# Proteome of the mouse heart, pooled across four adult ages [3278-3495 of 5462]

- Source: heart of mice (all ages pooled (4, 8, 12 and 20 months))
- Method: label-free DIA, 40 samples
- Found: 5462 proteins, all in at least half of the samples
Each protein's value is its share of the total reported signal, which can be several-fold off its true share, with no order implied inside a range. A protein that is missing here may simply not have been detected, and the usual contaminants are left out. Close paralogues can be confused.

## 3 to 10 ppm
RIKEN cDNA 1700037H04 gene (1700037H04Rik); Multidrug resistance-associated protein 1 (Abcc1); ATP-binding cassette sub-family F member 2 (Abcf2); ABI family member 3-binding protein (Abi3bp); Actin-binding LIM protein 2 (Ablim2); Adenylate cyclase type 6 (Adcy6); Manganese-dependent ADP-ribose/CDP-alcohol diphosphatase (Adprm); ADP-ribosylhydrolase ARH3 (Adprs); Protein argonaute-3 (Ago3); Angiotensinogen (Agt); A kinase (PRKA) anchor protein 6 (Akap6); Apolipoprotein C-II (Apoc2); ADP-ribosylation factor GTPase-activating protein 1 (Arfgap1); Rho GTPase-activating protein 17 (Arhgap17); Arylsulfatase A (Arsa); Atlastin-3 (Atl3); V-type proton ATPase subunit C 1 (Atp6v1c1); V-type proton ATPase subunit D (Atp6v1d).
V-type proton ATPase subunit F (Atp6v1f); Bcl-2 homologous antagonist/killer (Bak1); cDNA sequence BC004004 (BC004004); Butyrophilin-like protein 9 (Btnl9); Multifunctional protein CAD (Cad); Cysteine--tRNA ligase, cytoplasmic (Cars1); Coiled-coil domain-containing protein 124 (Ccdc124); CCN family member 2 (Ccn2); Cell cycle progression protein 1 (Ccpg1); CD2-associated protein (Cd2ap); Centrosomal protein of 55 kDa (Cep55); Cytosolic iron-sulfur assembly component 2B (Ciao2b); Creatine kinase U-type, mitochondrial (Ckmt1); CLIP-associating protein 2 (Clasp2); Tetranectin (Clec3b); Protein canopy homolog 4 (Cnpy4); Cytochrome c oxidase assembly factor 4 homolog, mitochondrial (COA4); Cleavage and polyadenylation specificity factor subunit 6 (Cpsf6).
Transcriptional repressor CTCF (Ctcf); Procathepsin L (Ctsl); CUE domain-containing protein 2 (Cuedc2); ATP-dependent RNA helicase DDX4 (Ddx4); Diacylglycerol kinase delta (Dgkd); Deoxyhypusine synthase (Dhps); Myotonin-protein kinase (Dmpk); Deoxyhypusine hydroxylase (Dohh); Dihydropyrimidinase-related protein 4 (Dpysl4); Developmentally-regulated GTP-binding protein 1 (Drg1); D-aminoacyl-tRNA deacylase 2 (Dtd2); Receptor-binding cancer antigen expressed on SiSo cells (Ebag9); Epidermal growth factor receptor (Egfr); Eukaryotic translation initiation factor 4E-binding protein 1 (Eif4ebp1); EARP and GARP complex-interacting protein 1 (Eipr1); Zinc phosphodiesterase ELAC protein 2 (Elac2); ER membrane protein complex subunit 4 (Emc4); Epsin-2 (Epn2).
Exosome complex exonuclease RRP42 (Exosc7); Constitutive coactivator of PPAR-gamma-like protein 1 (FAM120A); F-BAR domain only protein 2 (Fcho2); Filamin-A-interacting protein 1 (Filip1); Protein flightless-1 homolog (Flii); Formin-binding protein 1 (Fnbp1); FERM domain-containing protein 5 (Frmd5); FUN14 domain-containing protein 1 (Fundc1); Fucose mutarotase (Fuom); Glucose-6-phosphatase 3 (G6pc3); Glutamate--cysteine ligase catalytic subunit (Gclc); Mannose-1-phosphate guanylyltransferase regulatory subunit alpha (Gmppa); Golgin subfamily A member 2 (Golga2); Golgin subfamily A member 5 (Golga5); Golgi reassembly-stacking protein 1 (Gorasp1); Golgi SNAP receptor complex member 2 (Gosr2); Phosphatidylinositol-glycan-specific phospholipase D (Gpld1); Alanine aminotransferase 2 (Gpt2).
General transcription factor II-I (Gtf2i); Interferon-induced very large GTPase 1 (Gvin1); Histone H2A type 1-B (H2ac4/H2ac6/H2ac7/…); Very-long-chain (3R)-3-hydroxyacyl-CoA dehydratase 3 (Hacd3); Host cell factor 1 (Hcfc1); Protein deacetylase HDAC6 (Hdac6); Hepatocyte growth factor-regulated tyrosine kinase substrate (Hgs); Hydroxymethylglutaryl-CoA synthase, mitochondrial (Hmgcs2); HCLS1-binding protein 3 (Hs1bp3); Interferon-activable protein 211 (Ifi211); Immunoglobulin heavy variable 5-16 (Ighv5-16); Immunoglobulin heavy variable 6-3 (Ighv6-3); Immunoglobulin kappa variable 1-135 (Igkv1-135); Immunoglobulin kappa variable 3-4 (Igkv3-4); Immunoglobulin kappa chain variable 4-61 (Igkv4-61); Immunoglobulin kappa chain variable 6-17 (Igkv6-17); Interleukin-6 receptor subunit beta (Il6st); Insulin receptor (Insr).
Kinesin-like protein KIF13A (Kif13a); Kelch-like protein 31 (Klhl31); Plasma kallikrein (Klkb1); GTPase KRas (Kras); Neural cell adhesion molecule L1 (L1cam); Galectin-3-binding protein (Lgals3bp); Lysosomal acid lipase/cholesteryl ester hydrolase (Lipa); VIP36-like protein (Lman2l); Acyl-CoA:lysophosphatidylglycerol acyltransferase 1 (Lpgat1); Leucine zipper transcription factor-like protein 1 (Lztfl1); Microtubule-associated protein 1S (Map1s); Mitogen-activated protein kinase 12 (Mapk12); Mitochondrial dynamics protein MID49 (Mief2); Myeloid leukemia factor 1 (Mlf1); Target of rapamycin complex subunit LST8 (Mlst8); Molybdenum cofactor biosynthesis protein 1 (Mocs1); Small ribosomal subunit protein uS11m (Mrps11); Small ribosomal subunit protein bS18m (Mrps18c).
5-taurinomethyluridine-[tRNA] synthase subunit MTO1, mitochondrial (Mto1); Microtubule-associated tumor suppressor candidate 2 homolog (Mtus2); Major urinary protein 2 (Mup2); Myb-binding protein 1A (Mybbp1a); Myosin-binding protein C, slow-type (Mybpc1); N-alpha-acetyltransferase 20 (Naa20); Nuclear autoantigenic sperm protein (Nasp); NADH dehydrogenase [ubiquinone] 1 alpha subcomplex assembly factor 8 (Ndufaf8); Nuclear factor 1 B-type (Nfib); Protein Niban 2 (Niban2); Protein NipSnap homolog 3B (Nipsnap3b); H/ACA ribonucleoprotein complex subunit 3 (Nop10); Nitric oxide synthase 3 (Nos3); Cytosolic 5'-nucleotidase 1A (Nt5c1a); N-terminal Xaa-Pro-Lys N-methyltransferase 1 (Ntmt1); NudC domain-containing protein 1 (Nudcd1); Nucleoporin p58/p45 (Nup58); Nuclear pore complex protein Nup93 (Nup93).
Nuclear pore complex protein Nup98-Nup96 (Nup98); Oxysterol-binding protein-related protein 9 (Osbpl9); Oxidoreductase-like domain-containing protein 1 (Oxld1); Pterin-4-alpha-carbinolamine dehydratase (Pcbd1); Protein-L-isoaspartate O-methyltransferase domain-containing protein 1 (Pcmtd1); Pyridoxal-dependent decarboxylase domain-containing protein 1 (Pdxdc1); Peflin (Pef1); p53 apoptosis effector related to PMP-22 (Perp); Peroxisomal targeting signal 1 receptor (Pex5); Phosphoribosylformylglycinamidine synthase (Pfas); Phosphorylase b kinase regulatory subunit beta (Phkb); Phosphorylase b kinase gamma catalytic chain, skeletal muscle/heart isoform (Phkg1); Phosphatidylinositol 4-kinase alpha (Pi4ka); Peptidyl-prolyl cis-trans isomerase NIMA-interacting 4 (Pin4); Phosphatidylinositol 5-phosphate 4-kinase type-2 beta (Pip4k2b); Phosphatidylserine decarboxylase proenzyme, mitochondrial (Pisd); Phospholipid scramblase 3 (Plscr3); Probable thioesterase PNKD (Pnkd).
Pinin (Pnn); DNA polymerase subunit gamma-2 (Polg2); E3 ubiquitin-protein ligase PPP1R11 (Ppp1r11); Lysosomal thioesterase PPT2 (Ppt2); Proteasome activator complex subunit 3 (Psme3); Rab GTPase-activating protein 1-like (Rabgap1l); Rab-like protein 6 (Rabl6); Double-strand-break repair protein rad21 homolog (Rad21); RNA binding protein fox-1 homolog 2 (Rbfox2); RNA-binding protein 25 (Rbm25); Retinol-binding protein 4 (Rbp4); Reticulocalbin-1 (Rcn1); Reticulocalbin-3 (Rcn3); Retinol dehydrogenase 13 (Rdh13); Ribonuclease 4 (Rnase4); RNA-binding protein Ro60 (RO60); Replication protein A 70 kDa DNA-binding subunit (Rpa1); RWD domain-containing protein 1 (Rwdd1).
Protein S100-A9 (S100a9); Short coiled-coil protein (Scoc); Secernin-1 (Scrn1); Protein transport protein Sec16A (Sec16a); Selenoprotein F (Selenof); Serine protease inhibitor A3N (Serpina3n); SH3 domain-binding glutamic acid-rich-like protein 2 (Sh3bgrl2); Serine/threonine-protein kinase SIK3 (Sik3); Nucleotide exchange factor SIL1 (Sil1); Solute carrier family 25 member 34 (Slc25a34); Anion exchange protein 3 (Slc4a3); Sodium/hydrogen exchanger 6 (Slc9a6); Solute carrier organic anion transporter family member 3A1 (Slco3a1); N-lysine methyltransferase SMYD2 (Smyd2); Clathrin coat assembly protein AP180 (Snap91); SNW domain-containing protein 1 (Snw1); SPARC-like protein 1 (Sparcl1); Steroid receptor RNA activator 1 (Sra1).
Signal recognition particle subunit SRP68 (Srp68); RNA polymerase II subunit A C-terminal domain phosphatase SSU72 (Ssu72); Striatin-4 (Strn4); Syntaxin-16 (Stx16); Syntaxin-6 (Stx6); Syntaxin-binding protein 1 (Stxbp1); Syntaxin-binding protein 3 (Stxbp3); Small ubiquitin-related modifier 1 (Sumo1); Synaptogyrin-3 (Syngr3); Tubulin-specific chaperone C (Tbcc); Transcription elongation regulator 1 (Tcerg1); Protein THEM6 (Them6); Triokinase/FMN cyclase (Tkfc); Transmembrane protein 106B (Tmem106b); Transmembrane protein 33 (Tmem33); Transmembrane protein 50B (Tmem50b); DNA topoisomerase 2-beta (Top2b); EKC/KEOPS complex subunit Tprkb (Tprkb).
Trafficking protein particle complex subunit 10 (Trappc10); Trem-like transcript 1 protein (Treml1); E3 ubiquitin/ISG15 ligase TRIM25 (Trim25); TSC22 domain family protein 4 (Tsc22d4); Tetratricopeptide repeat protein 1 (Ttc1); Tetratricopeptide repeat protein 7B (Ttc7b); Tubulin--tyrosine ligase-like protein 12 (Ttll12); Tubulin beta-2B chain (Tubb2b); Thioredoxin domain-containing protein 15 (Txndc15); Thioredoxin reductase 3 (Txnrd3); UDP-N-acetylhexosamine pyrophosphorylase (Uap1); Ubiquitin-associated protein 2 (Ubap2); (E3-independent) E2 ubiquitin-conjugating enzyme UBE2O (Ube2o); Ubiquitin-conjugating enzyme E2 variant 1 (Ube2v1); Ufm1-specific protease 2 (Ufsp2); Ubiquitin carboxyl-terminal hydrolase 24 (Usp24); Ubiquitin carboxyl-terminal hydrolase 28 (Usp28); YTH domain-containing family protein 1 (Ythdf1).
AN1-type zinc finger protein 1 (Zfand1); Zinc finger protein-like 1 (Zfpl1).